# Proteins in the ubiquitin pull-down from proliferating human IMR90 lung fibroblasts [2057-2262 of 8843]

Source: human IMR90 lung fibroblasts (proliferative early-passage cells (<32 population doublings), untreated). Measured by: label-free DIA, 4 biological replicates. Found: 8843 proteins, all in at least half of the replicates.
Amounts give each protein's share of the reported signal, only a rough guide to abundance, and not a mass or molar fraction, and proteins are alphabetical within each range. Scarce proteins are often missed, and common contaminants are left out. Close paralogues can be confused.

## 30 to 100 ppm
  ACBD3, Golgi resident protein GCP60 [Q9H3P7]
  ACOX2, Peroxisomal acyl-coenzyme A oxidase 2 [Q99424]
  AP3M1, AP-3 complex subunit mu-1 [Q9Y2T2]
  AP3S1, AP-3 complex subunit sigma-1 [Q92572]
  APOBEC3C, DNA dC->dU-editing enzyme APOBEC-3C [Q9NRW3]
  APP, Amyloid-beta precursor protein [P05067]
  ARHGAP17, Rho GTPase-activating protein 17 [Q68EM7]
  ARHGAP35, Rho GTPase-activating protein 35 [Q9NRY4]
  ARL2, ADP-ribosylation factor-like protein 2 [P36404]
  ARMT1, Damage-control phosphatase ARMT1 [Q9H993]
  ATG3, Ubiquitin-like-conjugating enzyme ATG3 [Q9NT62]
  ATP6AP1, V-type proton ATPase subunit S1 [Q15904]
  ATP6V0A1, V-type proton ATPase 116 kDa subunit a 1 [Q93050]
  ATP6V1G1, V-type proton ATPase subunit G 1 [O75348]
  AXL, Tyrosine-protein kinase receptor UFO [P30530]
  BAG3, BAG family molecular chaperone regulator 3 [O95817]
  BCL2L2, Bcl-2-like protein 2 [Q92843]
  BID, BH3-interacting domain death agonist [P55957]
  BPNT2, Golgi-resident adenosine 3',5'-bisphosphate 3'-phosphatase [Q9NX62]
  BTF3L4, Transcription factor BTF3 homolog 4 [Q96K17]
  BYSL, Bystin [Q13895]
  CALHM5, Calcium homeostasis modulator protein 5 [Q8N5C1]
  CAPN7, Calpain-7 [Q9Y6W3]
  CAST, Calpastatin [P20810]
  CBX1, Chromobox protein homolog 1 [P83916]
  CCDC50, Coiled-coil domain-containing protein 50 [Q8IVM0]
  CCDC88A, Girdin [Q3V6T2]
  CDIPT, CDP-diacylglycerol--inositol 3-phosphatidyltransferase [O14735]
  CEP170B, Centrosomal protein of 170 kDa protein B [Q9Y4F5]
  CHMP1A, Charged multivesicular body protein 1a [Q9HD42]
  CLASP1, CLIP-associating protein 1 [A0A8V8TRF6]
  CLMP, CXADR-like membrane protein [Q9H6B4]
  CLPP, ATP-dependent Clp protease proteolytic subunit, mitochondrial [Q16740]
  COG5, Conserved oligomeric Golgi complex subunit 5 [Q9UP83]
  COG6, Conserved oligomeric Golgi complex subunit 6 [Q9Y2V7]
  COMMD1, COMM domain-containing protein 1 [Q8N668]
  COPS7A, COP9 signalosome complex subunit 7a [Q9UBW8]
  CORO2B, Coronin-2B [Q9UQ03]
  CPNE2, Copine-2 [Q96FN4]
  CPOX, Oxygen-dependent coproporphyrinogen-III oxidase, mitochondrial [P36551]
  CRKL, Crk-like protein [P46109]
  CSTF1, Cleavage stimulation factor subunit 1 [Q05048]
  CTNNBL1, Beta-catenin-like protein 1 [Q8WYA6]
  CUL1, Cullin-1 [Q13616]
  CWC15, Spliceosome-associated protein CWC15 homolog [Q9P013]
  CYBRD1, Plasma membrane ascorbate-dependent reductase CYBRD1 [Q53TN4]
  DCK, Deoxycytidine kinase [P27707]
  DCP1A, mRNA-decapping enzyme 1A [Q9NPI6]
  DCPS, m7GpppX diphosphatase [Q96C86]
  DDAH2, Putative hydrolase DDAH2 [O95865]
  DDX24, ATP-dependent RNA helicase DDX24 [Q9GZR7]
  DHRS7, Dehydrogenase/reductase SDR family member 7 [Q9Y394]
  DIS3L2, DIS3-like exonuclease 2 [Q8IYB7]
  DNAJC17, DnaJ homolog subfamily C member 17 [Q9NVM6]
  DOCK7, Dedicator of cytokinesis protein 7 [Q96N67]
  DUOX1, Dual oxidase 1 [Q9NRD9]
  DUSP3, Dual specificity protein phosphatase 3 [P51452]
  EBNA1BP2, Probable rRNA-processing protein EBP2 [Q99848]
  EFS, Embryonal Fyn-associated substrate [O43281]
  EIF2B1, Translation initiation factor eIF2B subunit alpha [Q14232]
  ELAC2, Zinc phosphodiesterase ELAC protein 2 [Q9BQ52]
  ELOVL1, Very long chain fatty acid elongase 1 [Q9BW60]
  ELP1, Elongator complex protein 1 [O95163]
  EMC3, ER membrane protein complex subunit 3 [Q9P0I2]
  ERAL1, GTPase Era, mitochondrial [O75616]
  ERAP1, Endoplasmic reticulum aminopeptidase 1 [Q9NZ08]
  FAH, Fumarylacetoacetase [P16930]
  FHIP2A, FHF complex subunit HOOK interacting protein 2A [Q5W0V3]
  FKBP8, Peptidyl-prolyl cis-trans isomerase FKBP8 [Q14318]
  FLOT1, Flotillin-1 [O75955]
  FSTL1, Follistatin-related protein 1 [Q12841]
  GABARAP, Gamma-aminobutyric acid receptor-associated protein [O95166]
  GALNT12, Polypeptide N-acetylgalactosaminyltransferase 12 [Q8IXK2]
  GBP1, Guanylate-binding protein 1 [P32455]
  GIT1, ARF GTPase-activating protein GIT1 [Q9Y2X7]
  GLRX, Glutaredoxin-1 [P35754]
  GLS [B8ZZA8]
  GMPPB, Mannose-1-phosphate guanylyltransferase catalytic subunit beta [Q9Y5P6]
  GPAA1, GPI-anchor transamidase component GPAA1 [O43292]
  GSTM2, Glutathione S-transferase Mu 2 [P28161]
  H6PD, GDH/6PGL endoplasmic bifunctional protein [O95479]
  HCFC1, Host cell factor 1 [P51610]
  HMOX1, Heme oxygenase 1 [P09601]
  ILVBL, 2-hydroxyacyl-CoA lyase 2 [A1L0T0]
  IMP3, U3 small nucleolar ribonucleoprotein protein IMP3 [Q9NV31]
  INF2, Inverted formin-2 [Q27J81]
  KDM1A, Lysine-specific histone demethylase 1A [O60341]
  KGD4, Alpha-ketoglutarate dehydrogenase component 4 [P82909]
  KPNA4, Importin subunit alpha-3 [O00629]
  LACTB, Serine beta-lactamase-like protein LACTB, mitochondrial [P83111]
  LAMTOR1, Ragulator complex protein LAMTOR1 [Q6IAA8]
  LARP1, La-related protein 1 [Q6PKG0]
  LARP7, La-related protein 7 [Q4G0J3]
  LETM1, Mitochondrial proton/calcium exchanger protein [O95202]
  LIG1, DNA ligase 1 [P18858]
  LPAR1, Lysophosphatidic acid receptor 1 [Q92633]
  LSM4, U6 snRNA-associated Sm-like protein LSm4 [Q9Y4Z0]
  LUC7L2, Putative RNA-binding protein Luc7-like 2 [Q9Y383]
  LZTS2, Leucine zipper putative tumor suppressor 2 [Q9BRK4]
  MAD2L1, Mitotic spindle assembly checkpoint protein MAD2A [Q13257]
  MAGED1, Melanoma-associated antigen D1 [Q9Y5V3]
  MAGT1, Dolichyl-diphosphooligosaccharide--protein glycosyltransferase subunit MAGT1 [Q9H0U3]
  MAP4K4, non-specific serine/threonine protein kinase [G5E948]
  MCAM, Cell surface glycoprotein MUC18 [P43121]
  MICOS13, MICOS complex subunit MIC13 [Q5XKP0]
  MINPP1, Multiple inositol polyphosphate phosphatase 1 [Q9UNW1]
  MLEC, Malectin [Q14165]
  MMS19, MMS19 nucleotide excision repair protein homolog [Q96T76]
  MRPL19, Large ribosomal subunit protein bL19m [P49406]
  MRPL2, Large ribosomal subunit protein uL2m [Q5T653]
  MRPL23, Large ribosomal subunit protein uL23m [Q16540]
  MRPL27, Large ribosomal subunit protein bL27m [Q9P0M9]
  MRPL44, Large ribosomal subunit protein mL44 [Q9H9J2]
  MRPL47, Large ribosomal subunit protein uL29m [Q9HD33]
  MRPL58, Large ribosomal subunit protein mL62 [Q14197]
  MRPS15, Small ribosomal subunit protein uS15m [P82914]
  MT-CO1, Cytochrome c oxidase subunit 1 [P00395]
  MT-ND4, NADH-ubiquinone oxidoreductase chain 4 [P03905]
  MTOR, Serine/threonine-protein kinase mTOR [P42345]
  MXRA7, Matrix-remodeling-associated protein 7 [P84157]
  NAE1, NEDD8-activating enzyme E1 regulatory subunit [Q13564]
  NAXE, NAD(P)H-hydrate epimerase [Q8NCW5]
  NDRG3, Protein NDRG3 [Q9UGV2]
  NDUFA4, Cytochrome c oxidase subunit NDUFA4 [O00483]
  NDUFB4, NADH dehydrogenase [ubiquinone] 1 beta subcomplex subunit 4 [O95168]
  NDUFV3, NADH dehydrogenase [ubiquinone] flavoprotein 3, mitochondrial [P56181]
  NELFCD, Negative elongation factor C/D [Q8IXH7]
  NHP2, H/ACA ribonucleoprotein complex subunit 2 [Q9NX24]
  NIBAN1, Protein Niban 1 [Q9BZQ8]
  NOB1, RNA-binding protein NOB1 [Q9ULX3]
  NOP2, 28S rRNA (cytosine(4447)-C(5))-methyltransferase [P46087]
  NSDHL, Sterol-4-alpha-carboxylate 3-dehydrogenase, decarboxylating [Q15738]
  NUB1, NEDD8 ultimate buster 1 [Q9Y5A7]
  NUBP2, Cytosolic Fe-S cluster assembly factor NUBP2 [Q9Y5Y2]
  NUP58, Nucleoporin p58/p45 [Q9BVL2]
  OGDH, 2-oxoglutarate dehydrogenase complex component E1 [Q02218]
  PAF1, RNA polymerase II-associated factor 1 homolog [Q8N7H5]
  PAPSS1, Bifunctional 3'-phosphoadenosine 5'-phosphosulfate synthase 1 [O43252]
  PBDC1, Protein PBDC1 [Q9BVG4]
  PDCD10, Programmed cell death protein 10 [Q9BUL8]
  PDS5B, Sister chromatid cohesion protein PDS5 homolog B [Q9NTI5]
  PELP1, Proline-, glutamic acid- and leucine-rich protein 1 [Q8IZL8]
  PFKM, ATP-dependent 6-phosphofructokinase, muscle type [P08237]
  PLAA, Phospholipase A-2-activating protein [Q9Y263]
  PM20D2, Xaa-Arg dipeptidase [Q8IYS1]
  PON2, Paraoxonase [A0A0J9YXF2]
  PPP4R1, Serine/threonine-protein phosphatase 4 regulatory subunit 1 [Q8TF05]
  PPP6C, Serine/threonine-protein phosphatase 6 catalytic subunit [O00743]
  PPP6R2, Serine/threonine-protein phosphatase 6 regulatory subunit 2 [O75170]
  PREX1, Phosphatidylinositol 3,4,5-trisphosphate-dependent Rac exchanger 1 protein [Q8TCU6]
  PRKAG1, 5'-AMP-activated protein kinase subunit gamma-1 [P54619]
  PSAP, Prosaposin [P07602]
  PURA, Transcriptional activator protein Pur-alpha [Q00577]
  QKI, KH domain-containing RNA-binding protein QKI [Q96PU8]
  RAD51C, DNA repair protein RAD51 homolog 3 [O43502]
  RCC1, Regulator of chromosome condensation [P18754]
  RCC2, Protein RCC2 [Q9P258]
  RETREG2, Reticulophagy regulator 2 [Q8NC44]
  RIGI, Antiviral innate immune response receptor RIG-I [O95786]
  RINT1, RAD50-interacting protein 1 [Q6NUQ1]
  SACM1L, Phosphatidylinositol-3-phosphatase SAC1 [Q9NTJ5]
  SAMD4A, Protein Smaug homolog 1 [Q9UPU9]
  SCAF8, SR-related and CTD-associated factor 8 [Q9UPN6]
  SCRIB, Protein scribble homolog [Q14160]
  SHFL, Shiftless antiviral inhibitor of ribosomal frameshifting protein [Q9NUL5]
  SLC12A4, Solute carrier family 12 member 4 [Q9UP95]
  SLC30A7, Zinc transporter 7 [Q8NEW0]
  SLC7A1, High affinity cationic amino acid transporter 1 [P30825]
  SLK, STE20-like serine/threonine-protein kinase [Q9H2G2]
  SMC2, Structural maintenance of chromosomes protein 2 [O95347]
  SMC3, Structural maintenance of chromosomes protein 3 [Q9UQE7]
  SNX2, Sorting nexin-2 [O60749]
  SNX6, Sorting nexin-6 [Q9UNH7]
  SPCS1, Signal peptidase complex subunit 1 [A0A5F9YFS9]
  SRRT, Serrate RNA effector molecule homolog [Q9BXP5]
  STAMBP, STAM-binding protein [A0A804HHU9]
  STAT2, Signal transducer and activator of transcription 2 [P52630]
  STX3, Syntaxin-3 [Q13277]
  SUCLG2, Succinate--CoA ligase [GDP-forming] subunit beta, mitochondrial [Q96I99]
  SVIL, Supervillin [O95425]
  SYNE2, Nesprin-2 [Q8WXH0]
  TACC2, Transforming acidic coiled-coil-containing protein 2 [O95359]
  TARS2, Threonine--tRNA ligase, mitochondrial [Q9BW92]
  TBC1D2, TBC1 domain family member 2A [Q9BYX2]
  TDRD3, Tudor domain-containing protein 3 [Q9H7E2]
  TIMP1, Metalloproteinase inhibitor 1 [P01033]
  TMEM167A, Protein kish-A [Q8TBQ9]
  TMX2, Thioredoxin-related transmembrane protein 2 [Q9Y320]
  TNPO3, Transportin-3 [Q9Y5L0]
  TOLLIP, Toll-interacting protein [Q9H0E2]
  TRAPPC12, Trafficking protein particle complex subunit 12 [Q8WVT3]
  TRIP6, Thyroid receptor-interacting protein 6 [Q15654]
  TTLL12, Tubulin--tyrosine ligase-like protein 12 [Q14166]
  TUBG1, Tubulin gamma chain [A0A7P0T9G6]
  UBA3, NEDD8-activating enzyme E1 catalytic subunit [Q8TBC4]
  UBE3A, Ubiquitin-protein ligase E3A [Q05086]
  UBLCP1, Ubiquitin-like domain-containing CTD phosphatase 1 [Q8WVY7]
  UBR4, E3 ubiquitin-protein ligase UBR4 [Q5T4S7]
  UTP3, Something about silencing protein 10 [Q9NQZ2]
  WASH3P/WASH2P, Putative WAS protein family homolog 3 [C4AMC7]
  WASHC2A, WASH complex subunit 2A [Q641Q2]
  WBP11, WW domain-binding protein 11 [Q9Y2W2]
  WDR5, WD repeat-containing protein 5 [P61964]
  YAP1, Transcriptional coactivator YAP1 [P46937]
  YIPF4, Protein YIPF4 [Q9BSR8]
  ZNF143, Zinc finger protein 143 [P52747]